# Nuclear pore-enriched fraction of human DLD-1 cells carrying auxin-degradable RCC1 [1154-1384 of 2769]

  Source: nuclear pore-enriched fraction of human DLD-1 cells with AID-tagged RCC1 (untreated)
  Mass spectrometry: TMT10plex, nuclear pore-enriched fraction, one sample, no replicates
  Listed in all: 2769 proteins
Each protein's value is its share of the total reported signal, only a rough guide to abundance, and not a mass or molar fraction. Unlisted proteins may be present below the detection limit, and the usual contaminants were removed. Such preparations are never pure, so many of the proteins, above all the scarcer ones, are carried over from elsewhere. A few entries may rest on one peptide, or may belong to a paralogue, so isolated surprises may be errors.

Ribosome biogenesis protein BOP1 (BOP1): 110 ppm; Laminin subunit alpha-5 (LAMA5): 110 ppm; Epidermal growth factor receptor kinase substrate 8-like protein 2 (EPS8L2): 110 ppm; AT-rich interactive domain-containing protein 4A (ARID4A): 110 ppm; Aprataxin (APTX): 110 ppm; Small ribosomal subunit protein uS9 (RPS16): 110 ppm; CDKN2A-interacting protein (CDKN2AIP): 110 ppm; T-complex protein 1 subunit beta (CCT2): 110 ppm; REST corepressor 3 (RCOR3): 110 ppm; Zinc finger CCCH domain-containing protein 18 (ZC3H18): 110 ppm; Proline-rich protein 12 (PRR12): 110 ppm; Aspartate--tRNA ligase, mitochondrial (DARS2): 110 ppm; Heterogeneous nuclear ribonucleoprotein H3 (HNRNPH3): 110 ppm; Serine/threonine-protein kinase PLK1 (PLK1): 110 ppm; DnaJ homolog subfamily A member 1 (DNAJA1): 110 ppm; Chromodomain-helicase-DNA-binding protein 9 (CHD9): 110 ppm; Trifunctional enzyme subunit beta, mitochondrial (HADHB): 110 ppm; General transcription factor IIF subunit 1 (GTF2F1): 110 ppm; Large ribosomal subunit protein eL20 (RPL18A): 110 ppm; DnaJ homolog subfamily C member 8 (DNAJC8): 110 ppm.
YEATS domain-containing protein 4 (YEATS4): 110 ppm; BEN domain-containing protein 3 (BEND3): 110 ppm; Protein CUSTOS (CUSTOS): 110 ppm; Coronin-7 (CORO7): 110 ppm; BCL-6 corepressor (BCOR): 110 ppm; 40S small subunit processome assembly factor 1 (FSAF1): 110 ppm; Paired amphipathic helix protein Sin3b (SIN3B): 110 ppm; Ubiquitin carboxyl-terminal hydrolase BAP1 (BAP1): 110 ppm; Cyclin-T1 (CCNT1): 110 ppm; Echinoderm microtubule-associated protein-like 3 (EML3): 110 ppm; U2 small nuclear ribonucleoprotein B'' (SNRPB2): 110 ppm; Cleavage and polyadenylation specificity factor subunit 5 (NUDT21): 110 ppm; FK506-binding protein 15 (FKBP15): 110 ppm; DCC-interacting protein 13-beta (APPL2): 110 ppm; Mediator of RNA polymerase II transcription subunit 25 (MED25): 110 ppm; Mortality factor 4-like protein 1 (MORF4L1): 110 ppm; Soluble lamin-associated protein of 75 kDa (FAM169A): 110 ppm; PIN2/TERF1-interacting telomerase inhibitor 1 (PINX1): 110 ppm; PHD finger protein 20-like protein 1 (PHF20L1): 110 ppm; Polyhomeotic-like protein 3 (PHC3): 110 ppm.
3-ketoacyl-CoA thiolase, peroxisomal (ACAA1): 110 ppm; La-related protein 1 (LARP1): 110 ppm; Arf-GAP domain and FG repeat-containing protein 1 (AGFG1): 110 ppm; Metastasis-associated protein MTA3 (MTA3): 110 ppm; 2-hydroxyacyl-CoA lyase 1 (HACL1): 110 ppm; Rho GTPase-activating protein 35 (ARHGAP35): 110 ppm; Dolichyl-diphosphooligosaccharide--protein glycosyltransferase subunit MAGT1 (MAGT1): 110 ppm; Kinesin-like protein KIF14 (KIF14): 110 ppm; Stress-induced-phosphoprotein 1 (STIP1): 110 ppm; Histone deacetylase complex subunit SAP130 (SAP130): 110 ppm; RNA-binding protein PNO1 (PNO1): 100 ppm; Heat shock protein beta-1 (HSPB1): 100 ppm; KAT8 regulatory NSL complex subunit 3 (KANSL3): 100 ppm; TNF receptor-associated factor 4 (TRAF4): 100 ppm; Centrosome-associated protein 350 (CEP350): 100 ppm; Synaptotagmin-7 (SYT7): 100 ppm; Small ribosomal subunit protein eS10 (RPS10): 100 ppm; Nitric oxide synthase-interacting protein (NOSIP): 100 ppm; CD2 antigen cytoplasmic tail-binding protein 2 (CD2BP2): 100 ppm; SPATS2-like protein (SPATS2L): 100 ppm.
Serine/arginine-rich splicing factor 9 (SRSF9): 100 ppm; YTH domain-containing family protein 2 (YTHDF2): 100 ppm; Transcription initiation factor TFIID subunit 3 (TAF3): 100 ppm; Tubulin gamma-1 chain (TUBG1): 100 ppm; Major centromere autoantigen B (CENPB): 100 ppm; STING ER exit protein (STEEP1): 100 ppm; Exosome complex component CSL4 (EXOSC1): 100 ppm; Cullin-4B (CUL4B): 100 ppm; Integrator complex subunit 3 (INTS3): 100 ppm; AT-rich interactive domain-containing protein 4B (ARID4B): 100 ppm; Probable ATP-dependent RNA helicase DDX52 (DDX52): 100 ppm; Methyl-CpG-binding domain protein 2 (MBD2): 100 ppm; Probable ATP-dependent RNA helicase DDX10 (DDX10): 100 ppm; Semaphorin-3B (SEMA3B): 100 ppm; Leucine-rich repeat and calponin homology domain-containing protein 4 (LRCH4): 100 ppm; V-type proton ATPase 116 kDa subunit a 1 (ATP6V0A1): 100 ppm; Aldehyde dehydrogenase family 16 member A1 (ALDH16A1): 100 ppm; Actin-histidine N-methyltransferase (SETD3): 100 ppm; Protein diaphanous homolog 1 (DIAPH1): 100 ppm; ER membrane protein complex subunit 1 (EMC1): 100 ppm.
Sterile alpha motif domain-containing protein 9 (SAMD9): 100 ppm; RNA-binding protein 12B (RBM12B): 100 ppm; ATP-binding cassette sub-family C member 4 (ABCC4): 100 ppm; Inhibitor of growth protein 3 (ING3): 99 ppm; NK-tumor recognition protein (NKTR): 99 ppm; Small ribosomal subunit protein eS7 (RPS7): 99 ppm; Protein mono-ADP-ribosyltransferase PARP9 (PARP9): 99 ppm; Mitogen-activated protein kinase kinase kinase kinase 3 (MAP4K3): 99 ppm; Small ribosomal subunit protein uS13 (RPS18): 98 ppm; HMG box transcription factor BBX (BBX): 98 ppm; Exosome complex component RRP4 (EXOSC2): 98 ppm; WD repeat-containing protein 20 (WDR20): 97 ppm; 3-ketoacyl-CoA thiolase, mitochondrial (ACAA2): 97 ppm; Serine/threonine-protein kinase PAK 4 (PAK4): 97 ppm; PAX-interacting protein 1 (PAXIP1): 96 ppm; Dolichyl-diphosphooligosaccharide--protein glycosyltransferase subunit STT3B (STT3B): 96 ppm; mRNA-capping enzyme (RNGTT): 96 ppm; E3 ubiquitin-protein ligase RAD18 (RAD18): 96 ppm; UDP-N-acetylglucosamine--peptide N-acetylglucosaminyltransferase 110 kDa subunit (OGT): 96 ppm; Superkiller complex protein 8 (SKIC8): 95 ppm.
Laminin subunit beta-1 (LAMB1): 95 ppm; Septin-6 (SEPTIN6): 95 ppm; BUD13 homolog (BUD13): 95 ppm; Hypoxia up-regulated protein 1 (HYOU1): 94 ppm; Abl interactor 2 (ABI2): 94 ppm; MICAL-like protein 2 (MICALL2): 94 ppm; PHD finger protein 14 (PHF14): 94 ppm; Sphingosine-1-phosphate lyase 1 (SGPL1): 94 ppm; Kelch domain-containing protein 4 (KLHDC4): 94 ppm; Laminin subunit gamma-2 (LAMC2): 94 ppm; Uncharacterized protein C19orf47 (C19orf47): 94 ppm; Fatty acid synthase (FASN): 94 ppm; Clusterin (CLU): 94 ppm; Serine/arginine-rich splicing factor 5 (SRSF5): 93 ppm; DNA dC->dU-editing enzyme APOBEC-3B (APOBEC3B): 93 ppm; Eukaryotic translation initiation factor 3 subunit I (EIF3I): 93 ppm; Protein argonaute-2 (AGO2): 93 ppm; Large ribosomal subunit protein uL30 (RPL7): 93 ppm; Coatomer subunit alpha (COPA): 93 ppm; High mobility group protein 20A (HMG20A): 93 ppm.
Zinc finger CCHC domain-containing protein 9 (ZCCHC9): 93 ppm; Menin (MEN1): 93 ppm; DNA-3-methyladenine glycosylase (MPG): 93 ppm; Arginine/serine-rich protein PNISR (PNISR): 93 ppm; Protein FAM98A (FAM98A): 93 ppm; Protein BANP (BANP): 93 ppm; Glutamate-rich WD repeat-containing protein 1 (GRWD1): 93 ppm; Probable RNA-binding protein 19 (RBM19): 93 ppm; Actin-related protein 2/3 complex subunit 3 (ARPC3): 93 ppm; Elongin-B (ELOB): 93 ppm; Pyrroline-5-carboxylate reductase 2 (PYCR2): 92 ppm; Caprin-1 (CAPRIN1): 92 ppm; Epidermal growth factor receptor substrate 15-like 1 (EPS15L1): 92 ppm; Eukaryotic translation initiation factor 3 subunit D (EIF3D): 92 ppm; PDZ domain-containing protein GIPC1 (GIPC1): 92 ppm; Ubiquitin carboxyl-terminal hydrolase isozyme L5 (UCHL5): 92 ppm; Bromodomain and PHD finger-containing protein 3 (BRPF3): 92 ppm; Proline-, glutamic acid- and leucine-rich protein 1 (PELP1): 91 ppm; SH3KBP1-binding protein 1 (SHKBP1): 91 ppm; T-complex protein 1 subunit alpha (TCP1): 91 ppm.
Uncharacterized protein KIAA1671 (KIAA1671): 91 ppm; Serine/arginine-rich splicing factor 10 (SRSF10): 91 ppm; Basigin (BSG): 90 ppm; Insulin-like growth factor 2 mRNA-binding protein 3 (IGF2BP3): 90 ppm; BRCA2 and CDKN1A-interacting protein (BCCIP): 89 ppm; Pre-mRNA-splicing factor SLU7 (SLU7): 89 ppm; rRNA methyltransferase 3, mitochondrial (MRM3): 89 ppm; DNA dC->dU-editing enzyme APOBEC-3C (APOBEC3C): 89 ppm; Rho GTPase-activating protein 17 (ARHGAP17): 89 ppm; PHD finger protein 20 (PHF20): 89 ppm; Heat shock 70 kDa protein 4 (HSPA4): 89 ppm; Agrin (AGRN): 89 ppm; RNA-binding protein 10 (RBM10): 88 ppm; Midasin (MDN1): 88 ppm; MAP/microtubule affinity-regulating kinase 3 (MARK3): 88 ppm; Metal transporter CNNM3 (CNNM3): 88 ppm; F-box-like/WD repeat-containing protein TBL1XR1 (TBL1XR1): 87 ppm; Dihydrolipoyl dehydrogenase, mitochondrial (DLD): 87 ppm; GTP-binding protein 4 (GTPBP4): 87 ppm; Sororin (CDCA5): 87 ppm.
Small ribosomal subunit protein uS10 (RPS20): 87 ppm; ATP-dependent DNA/RNA helicase DHX36 (DHX36): 87 ppm; Large ribosomal subunit protein eL21 (RPL21): 87 ppm; Nuclear receptor corepressor 2 (NCOR2): 86 ppm; Neutral alpha-glucosidase AB (GANAB): 86 ppm; ATP-dependent RNA helicase DHX29 (DHX29): 86 ppm; Histone PARylation factor 1 (HPF1): 86 ppm; RNA demethylase ALKBH5 (ALKBH5): 86 ppm; Mortality factor 4-like protein 2 (MORF4L2): 86 ppm; Large ribosomal subunit protein eL15 (RPL15): 85 ppm; Protein BUD31 homolog (BUD31): 85 ppm; Ubiquitin carboxyl-terminal hydrolase 7 (USP7): 85 ppm; Breast cancer metastasis-suppressor 1-like protein (BRMS1L): 85 ppm; Valine--tRNA ligase (VARS1): 85 ppm; Enhancer of rudimentary homolog (ERH): 85 ppm; Centromere protein U (CENPU): 85 ppm; Protein NEDD1 (NEDD1): 85 ppm; Neurofibromin (NF1): 85 ppm; Cytoplasmic dynein 1 light intermediate chain 1 (DYNC1LI1): 85 ppm; Ral GTPase-activating protein subunit alpha-1 (RALGAPA1): 84 ppm.
Regulation of nuclear pre-mRNA domain-containing protein 2 (RPRD2): 84 ppm; Mediator of RNA polymerase II transcription subunit 8 (MED8): 84 ppm; Peroxisomal bifunctional enzyme (EHHADH): 84 ppm; SR-related and CTD-associated factor 4 (SCAF4): 84 ppm; SWI/SNF-related matrix-associated actin-dependent regulator of chromatin subfamily A-like protein 1 (SMARCAL1): 84 ppm; POZ-, AT hook-, and zinc finger-containing protein 1 (PATZ1): 84 ppm; Nuclear factor 1 C-type (NFIC): 83 ppm; Inner centromere protein (INCENP): 83 ppm; Uncharacterized protein C1orf226 (C1orf226): 83 ppm; Calnexin (CANX): 83 ppm; Heterogeneous nuclear ribonucleoprotein U-like protein 1 (HNRNPUL1): 83 ppm; Leucine zipper putative tumor suppressor 2 (LZTS2): 83 ppm; RNA exonuclease 4 (REXO4): 83 ppm; Enhancer of mRNA-decapping protein 3 (EDC3): 83 ppm; Trinucleotide repeat-containing gene 18 protein (TNRC18): 82 ppm; Hepatoma-derived growth factor-related protein 3 (HDGFL3): 82 ppm; Small ribosomal subunit protein uS19 (RPS15): 82 ppm; HBS1-like protein (HBS1L): 82 ppm; Condensin complex subunit 1 (NCAPD2): 82 ppm; Casein kinase I isoform gamma-3 (CSNK1G3): 82 ppm.
Mediator of RNA polymerase II transcription subunit 24 (MED24): 82 ppm; Putative Polycomb group protein ASXL2 (ASXL2): 82 ppm; E3 SUMO-protein ligase ZNF451 (ZNF451): 81 ppm; Metalloproteinase inhibitor 3 (TIMP3): 81 ppm; Histone acetyltransferase KAT8 (KAT8): 81 ppm; Monofunctional C1-tetrahydrofolate synthase, mitochondrial (MTHFD1L): 81 ppm; Ribosome biogenesis protein BRX1 homolog (BRIX1): 81 ppm; Centrosomal protein of 128 kDa (CEP128): 81 ppm; Coronin-2A (CORO2A): 81 ppm; Rho-related GTP-binding protein RhoF (RHOF): 81 ppm; Cell division cycle protein 16 homolog (CDC16): 81 ppm; Large ribosomal subunit protein uL22 (RPL17): 80 ppm; Centromere protein I (CENPI): 80 ppm; Chitinase domain-containing protein 1 (CHID1): 80 ppm; Alpha-actinin-1 (ACTN1): 80 ppm; CCAAT/enhancer-binding protein beta (CEBPB): 80 ppm; AP2-associated protein kinase 1 (AAK1): 80 ppm; Poly(rC)-binding protein 2 (PCBP2): 80 ppm; YTH domain-containing protein 1 (YTHDC1): 80 ppm; Quinone oxidoreductase-like protein 1 (CRYZL1): 80 ppm.
GATOR2 complex protein WDR59 (WDR59): 79 ppm; Profilin-1 (PFN1): 79 ppm; ZZ-type zinc finger-containing protein 3 (ZZZ3): 79 ppm; Latent-transforming growth factor beta-binding protein 1 (LTBP1): 79 ppm; Calmodulin-regulated spectrin-associated protein 1 (CAMSAP1): 79 ppm; Zinc finger protein Rlf (RLF): 79 ppm; Histone H4 (H4C1): 78 ppm; Protein LSM14 homolog A (LSM14A): 78 ppm; Activity-dependent neuroprotector homeobox protein 2 (ADNP2): 78 ppm; Homer protein homolog 1 (HOMER1): 78 ppm; ADP-ribosylation factor-like protein 6-interacting protein 4 (ARL6IP4): 78 ppm.